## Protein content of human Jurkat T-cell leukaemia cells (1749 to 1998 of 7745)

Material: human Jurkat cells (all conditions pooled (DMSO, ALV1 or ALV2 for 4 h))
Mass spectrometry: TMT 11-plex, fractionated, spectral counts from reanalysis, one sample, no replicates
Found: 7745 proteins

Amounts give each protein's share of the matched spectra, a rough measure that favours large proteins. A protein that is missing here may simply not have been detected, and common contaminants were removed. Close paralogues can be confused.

Rank	Gene	Protein id	Name	Amount (%)
1749	TIPRL	O75663	TIP41-like protein	0.016
1750	SUCLA2	Q9P2R7	Succinate--CoA ligase [ADP-forming] subunit beta, mitochondrial	0.016
1751	UTP4	Q969X6	U3 small nucleolar RNA-associated protein 4 homolog	0.016
1752	PHF20L1	A8MW92	PHD finger protein 20-like protein 1	0.016
1753	TRMT5	Q32P41	tRNA (guanine(37)-N(1))-methyltransferase	0.016
1754	NUP43	Q8NFH3	Nucleoporin Nup43	0.016
1755	RECQL5	O94762	ATP-dependent DNA helicase Q5	0.016
1756	AKR7A2	O43488	Aflatoxin B1 aldehyde reductase member 2	0.016
1757	MLH1	P40692	DNA mismatch repair protein Mlh1	0.016
1758	TDP1	Q9NUW8	Tyrosyl-DNA phosphodiesterase 1	0.016
1759	OTUD4	Q01804	OTU domain-containing protein 4	0.016
1760	CTSC	P53634	Dipeptidyl peptidase 1	0.016
1761	EDRF1	Q3B7T1	Erythroid differentiation-related factor 1	0.016
1762	PDHA1	P08559	Pyruvate dehydrogenase E1 component subunit alpha, somatic form, mitochondrial	0.016
1763	PLCB3	Q01970	1-phosphatidylinositol 4,5-bisphosphate phosphodiesterase beta-3	0.016
1764	SRP14	P37108	Signal recognition particle 14 kDa protein	0.015
1765	TIA1	P31483	Cytotoxic granule associated RNA binding protein TIA1	0.015
1766	CDC16	Q13042	Cell division cycle protein 16 homolog	0.015
1767	DNAJB11	Q9UBS4	DnaJ homolog subfamily B member 11	0.015
1768	PDXDC1	Q6P996	Pyridoxal-dependent decarboxylase domain-containing protein 1	0.015
1769	DNAJC8	O75937	DnaJ homolog subfamily C member 8	0.015
1770	KEAP1	Q14145	Kelch-like ECH-associated protein 1	0.015
1771	ZC3H15	Q8WU90	Zinc finger CCCH domain-containing protein 15	0.015
1772	PSMD10	O75832	26S proteasome non-ATPase regulatory subunit 10	0.015
1773	DHPS	P49366	Deoxyhypusine synthase	0.015
1774	PPIE	Q9UNP9	Peptidyl-prolyl cis-trans isomerase E	0.015
1775	CCDC88B	A6NC98	Coiled-coil domain-containing protein 88B	0.015
1776	ZMYND8	Q9ULU4	MYND-type zinc finger-containing chromatin reader ZMYND8	0.015
1777	FAM91A1	Q658Y4	Protein FAM91A1	0.015
1778	TRMT10C	Q7L0Y3	tRNA methyltransferase 10 homolog C	0.015
1779	LSG1	Q9H089	Large subunit GTPase 1 homolog	0.015
1780	VPS13B	Q7Z7G8	Intermembrane lipid transfer protein VPS13B	0.015
1781	NDRG3	Q9UGV2	Protein NDRG3	0.015
1782	H2AZ1	P0C0S5	Histone H2A.Z	0.015
1783	C2CD5	Q86YS7	C2 domain-containing protein 5	0.015
1784	ZBED4	O75132	Zinc finger BED domain-containing protein 4	0.015
1785	YEATS2	Q9ULM3	YEATS domain-containing protein 2	0.015
1786	DSTN	P60981	Destrin	0.015
1787	ADI1	Q9BV57	Acireductone dioxygenase	0.015
1788	CYB5R3	P00387	NADH-cytochrome b5 reductase 3	0.015
1789	DNAJC9	Q8WXX5	DnaJ homolog subfamily C member 9	0.015
1790	KIF3A	Q9Y496	Kinesin-like protein KIF3A	0.015
1791	VPS35L	Q7Z3J2	VPS35 endosomal protein-sorting factor-like	0.015
1792	SF3A2	Q15428	Splicing factor 3A subunit 2	0.015
1793	DNMT3A	Q9Y6K1	DNA (cytosine-5)-methyltransferase 3A	0.015
1794	SRPRB	Q9Y5M8	Signal recognition particle receptor subunit beta	0.015
1795	RBM27	Q9P2N5	RNA-binding protein 27	0.015
1796	GTPBP1	O00178	GTP-binding protein 1	0.015
1797	CCDC6	Q16204	Coiled-coil domain-containing protein 6	0.015
1798	FAM50A	Q14320	Protein FAM50A	0.015
1799	MAP4K1	Q92918	Mitogen-activated protein kinase kinase kinase kinase 1	0.015
1800	TIAL1	Q01085	Nucleolysin TIAR	0.015
1801	STAT6	P42226	Signal transducer and activator of transcription 6	0.015
1802	GNAS	P63092	Guanine nucleotide-binding protein G(s) subunit alpha isoforms short	0.015
1803	ZMYM3	Q14202	Zinc finger MYM-type protein 3	0.015
1804	NSUN5	Q96P11	28S rRNA (cytosine-C(5))-methyltransferase	0.015
1805	NSD3	Q9BZ95	Histone-lysine N-methyltransferase NSD3	0.015
1806	RPAP1	Q9BWH6	RNA polymerase II-associated protein 1	0.015
1807	GTF3C3	Q9Y5Q9	General transcription factor 3C polypeptide 3	0.015
1808	USP1	O94782	Ubiquitin carboxyl-terminal hydrolase 1	0.015
1809	ACBD3	Q9H3P7	Golgi resident protein GCP60	0.015
1810	AARSD1	Q9BTE6	Alanyl-tRNA editing protein Aarsd1	0.015
1811	MTCL1	Q9Y4B5	Microtubule cross-linking factor 1	0.015
1812	RAC2	P15153	Ras-related C3 botulinum toxin substrate 2	0.015
1813	ARRB2	P32121	Beta-arrestin-2	0.015
1814	UBE2S	Q16763	Ubiquitin-conjugating enzyme E2 S	0.015
1815	HMBS	P08397	Porphobilinogen deaminase	0.015
1816	STT3B	Q8TCJ2	Dolichyl-diphosphooligosaccharide--protein glycosyltransferase subunit STT3B	0.015
1817	TONSL	Q96HA7	Tonsoku-like protein	0.015
1818	ATXN2	Q99700	Ataxin-2	0.015
1819	GPATCH8	Q9UKJ3	G patch domain-containing protein 8	0.015
1820	ABCF3	Q9NUQ8	ATP-binding cassette sub-family F member 3	0.015
1821	CARM1	Q86X55	Histone-arginine methyltransferase CARM1	0.015
1822	ACAD9	Q9H845	Complex I assembly factor ACAD9, mitochondrial	0.015
1823	DRG1	Q9Y295	Developmentally-regulated GTP-binding protein 1	0.015
1824	NAXE	Q8NCW5	NAD(P)H-hydrate epimerase	0.015
1825	ECHS1	P30084	Enoyl-CoA hydratase, mitochondrial	0.015
1826	EIF4E	P06730	Eukaryotic translation initiation factor 4E	0.015
1827	RAB11FIP1	Q6WKZ4	Rab11 family-interacting protein 1	0.015
1828	NT5C2	P49902	Cytosolic purine 5'-nucleotidase	0.015
1829	GMIP	Q9P107	GEM-interacting protein	0.015
1830	UBXN4	Q92575	UBX domain-containing protein 4	0.015
1831	TOMM34	Q15785	Mitochondrial import receptor subunit TOM34	0.015
1832	RASA3	Q14644	Ras GTPase-activating protein 3	0.015
1833	USP4	Q13107	Ubiquitin carboxyl-terminal hydrolase 4	0.015
1834	EIF2B4	Q9UI10	Translation initiation factor eIF2B subunit delta	0.015
1835	NEDD1	Q8NHV4	Protein NEDD1	0.015
1836	LLGL1	Q15334	Lethal(2) giant larvae protein homolog 1	0.015
1837	HMMR	O75330	Hyaluronan mediated motility receptor	0.015
1838	CCP110	O43303	Centriolar coiled-coil protein of 110 kDa	0.015
1839	MED23	Q9ULK4	Mediator of RNA polymerase II transcription subunit 23	0.015
1840	RBM22	Q9NW64	Pre-mRNA-splicing factor RBM22	0.015
1841	GSE1	Q14687	Genetic suppressor element 1	0.015
1842	MCM3AP	O60318	Germinal-center associated nuclear protein	0.015
1843	CHAF1B	Q13112	Chromatin assembly factor 1 subunit B	0.015
1844	CDK13	Q14004	Cyclin-dependent kinase 13	0.015
1845	VPS26A	O75436	Vacuolar protein sorting-associated protein 26A	0.015
1846	ZC3HC1	Q86WB0	Zinc finger C3HC-type protein 1	0.015
1847	ARFIP1	P53367	Arfaptin-1	0.015
1848	RPL8	P62917	Large ribosomal subunit protein uL2	0.015
1849	CRYZ	Q08257	Quinone oxidoreductase	0.015
1850	TRAPPC9	Q96Q05	Trafficking protein particle complex subunit 9	0.015
1851	BAG2	O95816	BAG family molecular chaperone regulator 2	0.015
1852	TAF1	P21675	Transcription initiation factor TFIID subunit 1	0.015
1853	HAUS4	Q9H6D7	HAUS augmin-like complex subunit 4	0.015
1854	CRACR2A	Q9BSW2	EF-hand calcium-binding domain-containing protein 4B	0.015
1855	CTCF	P49711	Transcriptional repressor CTCF	0.015
1856	VPS53	Q5VIR6	Vacuolar protein sorting-associated protein 53 homolog	0.015
1857	KDM5A	P29375	Lysine-specific demethylase 5A	0.015
1858	THYN1	Q9P016	Thymocyte nuclear protein 1	0.015
1859	AFG2B	Q9BVQ7	ATPase family gene 2 protein homolog B	0.015
1860	SUZ12	Q15022	Polycomb protein SUZ12	0.015
1861	SEC24D	O94855	Protein transport protein Sec24D	0.014
1862	PGLS	O95336	6-phosphogluconolactonase	0.014
1863	EIF2D	P41214	Eukaryotic translation initiation factor 2D	0.014
1864	CNP	P09543	2',3'-cyclic-nucleotide 3'-phosphodiesterase	0.014
1865	MAGED2	Q9UNF1	Melanoma-associated antigen D2	0.014
1866	NCOA7	Q8NI08	Nuclear receptor coactivator 7	0.014
1867	REPS1	Q96D71	RalBP1-associated Eps domain-containing protein 1	0.014
1868	LYPLA2	O95372	Acyl-protein thioesterase 2	0.014
1869	PFKL	P17858	ATP-dependent 6-phosphofructokinase, liver type	0.014
1870	SLU7	O95391	Pre-mRNA-splicing factor SLU7	0.014
1871	TBK1	Q9UHD2	Serine/threonine-protein kinase TBK1	0.014
1872	RTTN	Q86VV8	Rotatin	0.014
1873	AKNA	Q7Z591	Microtubule organization protein AKNA	0.014
1874	APRT	P07741	Adenine phosphoribosyltransferase	0.014
1875	SNRPB2	P08579	U2 small nuclear ribonucleoprotein B''	0.014
1876	PIK3R1	P27986	Phosphatidylinositol 3-kinase regulatory subunit alpha	0.014
1877	AMBRA1	Q9C0C7	Activating molecule in BECN1-regulated autophagy protein 1	0.014
1878	MRPS22	P82650	Small ribosomal subunit protein mS22	0.014
1879	PIK3C3	Q8NEB9	Phosphatidylinositol 3-kinase catalytic subunit type 3	0.014
1880	AP1B1	Q10567	AP-1 complex subunit beta-1	0.014
1881	ITK	Q08881	Tyrosine-protein kinase ITK/TSK	0.014
1882	VPS50	Q96JG6	Syndetin	0.014
1883	TNPO3	Q9Y5L0	Transportin-3	0.014
1884	TRIP4	Q15650	Activating signal cointegrator 1	0.014
1885	MOGS	Q13724	Mannosyl-oligosaccharide glucosidase	0.014
1886	SORD	Q00796	Sorbitol dehydrogenase	0.014
1887	INTS2	Q9H0H0	Integrator complex subunit 2	0.014
1888	ZNHIT6	Q9NWK9	Box C/D snoRNA protein 1	0.014
1889	DMXL1	Q9Y485	DmX-like protein 1	0.014
1890	ZNFX1	Q9P2E3	NFX1-type zinc finger-containing protein 1	0.014
1891	PUM3	Q15397	Pumilio homolog 3	0.014
1892	PCMT1	P22061	Protein-L-isoaspartate(D-aspartate) O-methyltransferase	0.014
1893	MFN1	Q8IWA4	Mitofusin-1	0.014
1894	TRIP13	Q15645	Pachytene checkpoint protein 2 homolog	0.014
1895	DDX47	Q9H0S4	Probable ATP-dependent RNA helicase DDX47	0.014
1896	PPP6R2	O75170	Serine/threonine-protein phosphatase 6 regulatory subunit 2	0.014
1897	CPD	O75976	Carboxypeptidase D	0.014
1898	ATP6V1H	Q9UI12	V-type proton ATPase subunit H	0.014
1899	RESF1	Q9HCM1	Retroelement silencing factor 1	0.014
1900	PIPSL	A2A3N6	Putative PIP5K1A and PSMD4-like protein	0.014
1901	SUCLG2	Q96I99	Succinate--CoA ligase [GDP-forming] subunit beta, mitochondrial	0.014
1902	RAPGEF1	Q13905	Rap guanine nucleotide exchange factor 1	0.014
1903	POP1	Q99575	Ribonucleases P/MRP protein subunit POP1	0.014
1904	RPL15	P61313	Large ribosomal subunit protein eL15	0.014
1905	PDCD4	Q53EL6	Programmed cell death protein 4	0.014
1906	DNPEP	Q9ULA0	Aspartyl aminopeptidase	0.014
1907	KPNA4	O00629	Importin subunit alpha-3	0.014
1908	EMG1	Q92979	Ribosomal RNA small subunit methyltransferase NEP1	0.014
1909	CAB39	Q9Y376	Calcium-binding protein 39	0.014
1910	SKA3	Q8IX90	Spindle and kinetochore-associated protein 3	0.014
1911	MARF1	Q9Y4F3	Meiosis regulator and mRNA stability factor 1	0.014
1912	GBP1	P32455	Guanylate-binding protein 1	0.014
1913	OAS3	Q9Y6K5	2'-5'-oligoadenylate synthase 3	0.014
1914	RIOK2	Q9BVS4	Serine/threonine-protein kinase RIO2	0.014
1915	VBP1	P61758	Prefoldin subunit 3	0.014
1916	ARID4A	P29374	AT-rich interactive domain-containing protein 4A	0.014
1917	PPIL1	Q9Y3C6	Peptidyl-prolyl cis-trans isomerase-like 1	0.014
1918	GCLC	P48506	Glutamate--cysteine ligase catalytic subunit	0.014
1919	CAPN7	Q9Y6W3	Calpain-7	0.014
1920	GLYR1	Q49A26	Cytokine-like nuclear factor N-PAC	0.014
1921	TXLNG	Q9NUQ3	Gamma-taxilin	0.014
1922	N4BP2	Q86UW6	NEDD4-binding protein 2	0.014
1923	TBC1D1	Q86TI0	TBC1 domain family member 1	0.014
1924	PALS2	Q9NZW5	Protein PALS2	0.014
1925	PIK3C2A	O00443	Phosphatidylinositol 4-phosphate 3-kinase C2 domain-containing subunit alpha	0.014
1926	ATG7	O95352	Ubiquitin-like modifier-activating enzyme ATG7	0.014
1927	RABL6	Q3YEC7	Rab-like protein 6	0.014
1928	SASH3	O75995	SAM and SH3 domain-containing protein 3	0.014
1929	GRPEL1	Q9HAV7	GrpE protein homolog 1, mitochondrial	0.014
1930	TARBP1	Q13395	tRNA (guanosine(18)-2'-O)-methyltransferase TARBP1	0.014
1931	LARS2	Q15031	Leucine--tRNA ligase, mitochondrial	0.014
1932	PEX1	O43933	Peroxisomal ATPase PEX1	0.014
1933	UNC13D	Q70J99	Protein unc-13 homolog D	0.014
1934	PAPOLG	Q9BWT3	Poly(A) polymerase gamma	0.014
1935	PMS1	P54277	PMS1 protein homolog 1	0.014
1936	TLK2	Q86UE8	Serine/threonine-protein kinase tousled-like 2	0.014
1937	PTK7	Q13308	Inactive tyrosine-protein kinase 7	0.014
1938	PNKP	Q96T60	Bifunctional polynucleotide phosphatase/kinase	0.014
1939	NDUFS2	O75306	NADH dehydrogenase [ubiquinone] iron-sulfur protein 2, mitochondrial	0.014
1940	INTS6	Q9UL03	Integrator complex subunit 6	0.014
1941	PDPR	Q8NCN5	Pyruvate dehydrogenase phosphatase regulatory subunit, mitochondrial	0.014
1942	CDCA2	Q69YH5	Cell division cycle-associated protein 2	0.014
1943	RBPJ	Q06330	Recombining binding protein suppressor of hairless	0.014
1944	MIOS	Q9NXC5	GATOR2 complex protein MIOS	0.014
1945	GTF2E1	P29083	General transcription factor IIE subunit 1	0.014
1946	VARS2	Q5ST30	Valine--tRNA ligase, mitochondrial	0.014
1947	GRK2	P25098	Beta-adrenergic receptor kinase 1	0.014
1948	FLI1	Q01543	Friend leukemia integration 1 transcription factor	0.014
1949	MADD	Q8WXG6	MAP kinase-activating death domain protein	0.014
1950	KATNB1	Q9BVA0	Katanin p80 WD40 repeat-containing subunit B1	0.014
1951	RASA2	Q15283	Ras GTPase-activating protein 2	0.014
1952	DCAF5	Q96JK2	DDB1- and CUL4-associated factor 5	0.014
1953	PC	P11498	Pyruvate carboxylase, mitochondrial	0.014
1954	EIF2AK2	P19525	Interferon-induced, double-stranded RNA-activated protein kinase	0.014
1955	RSBN1	Q5VWQ0	Lysine-specific demethylase 9	0.014
1956	INCENP	Q9NQS7	Inner centromere protein	0.014
1957	FGD3	Q5JSP0	FYVE, RhoGEF and PH domain-containing protein 3	0.014
1958	RAB14	P61106	Ras-related protein Rab-14	0.014
1959	PDCL3	Q9H2J4	Phosducin-like protein 3	0.014
1960	H1-5	P16401	Histone H1.5	0.014
1961	MAPRE2	Q15555	Microtubule-associated protein RP/EB family member 2	0.014
1962	PPA2	Q9H2U2	Inorganic pyrophosphatase 2, mitochondrial	0.014
1963	THADA	Q6YHU6	tRNA (32-2'-O)-methyltransferase regulator THADA	0.014
1964	ENO2	P09104	Gamma-enolase	0.014
1965	NAE1	Q13564	NEDD8-activating enzyme E1 regulatory subunit	0.014
1966	KLHDC4	Q8TBB5	Kelch domain-containing protein 4	0.014
1967	ACSS1	Q9NUB1	Acetyl-coenzyme A synthetase 2-like, mitochondrial	0.014
1968	TSG101	Q99816	Tumor susceptibility gene 101 protein	0.014
1969	PTPA	Q15257	Serine/threonine-protein phosphatase 2A activator	0.014
1970	CLIC4	Q9Y696	Chloride intracellular channel protein 4	0.014
1971	SAMM50	Q9Y512	Sorting and assembly machinery component 50 homolog	0.014
1972	CCZ1	P86791	Vacuolar fusion protein CCZ1 homolog	0.014
1973	COPE	O14579	Coatomer subunit epsilon	0.014
1974	SMS	P52788	Spermine synthase	0.014
1975	HSDL2	Q6YN16	Hydroxysteroid dehydrogenase-like protein 2	0.014
1976	ZC3HAV1L	Q96H79	Zinc finger CCCH-type antiviral protein 1-like	0.014
1977	FAM169A	Q9Y6X4	Soluble lamin-associated protein of 75 kDa	0.014
1978	PSMG1	O95456	Proteasome assembly chaperone 1	0.014
1979	MRPS9	P82933	Small ribosomal subunit protein uS9m	0.014
1980	DERPC	P0CG12	Decreased expression in renal and prostate cancer protein	0.014
1981	STOML2	Q9UJZ1	Stomatin-like protein 2, mitochondrial	0.014
1982	VPS18	Q9P253	Vacuolar protein sorting-associated protein 18 homolog	0.014
1983	PDE12	Q6L8Q7	2',5'-phosphodiesterase 12	0.014
1984	CLPX	O76031	ATP-dependent clpX-like chaperone, mitochondrial	0.014
1985	MARK2	Q7KZI7	Serine/threonine-protein kinase MARK2	0.014
1986	PEX5	P50542	Peroxisomal targeting signal 1 receptor	0.014
1987	CBX3	Q13185	Chromobox protein homolog 3	0.014
1988	RREB1	Q92766	Ras-responsive element-binding protein 1	0.014
1989	CDC27	P30260	Cell division cycle protein 27 homolog	0.014
1990	HEXB	P07686	Beta-hexosaminidase subunit beta	0.014
1991	SMAD2	Q15796	Mothers against decapentaplegic homolog 2	0.014
1992	AGTPBP1	Q9UPW5	Cytosolic carboxypeptidase 1	0.014
1993	ARAP1	Q96P48	Arf-GAP with Rho-GAP domain, ANK repeat and PH domain-containing protein 1	0.014
1994	DLAT	P10515	Dihydrolipoyllysine-residue acetyltransferase component of pyruvate dehydrogenase complex, mitochondrial	0.014
1995	PIBF1	Q8WXW3	Progesterone-induced-blocking factor 1	0.014
1996	FRG1	Q14331	Protein FRG1	0.014
1997	ZRANB2	O95218	Zinc finger Ran-binding domain-containing protein 2	0.014
1998	ATP6V1C1	P21283	V-type proton ATPase subunit C 1	0.014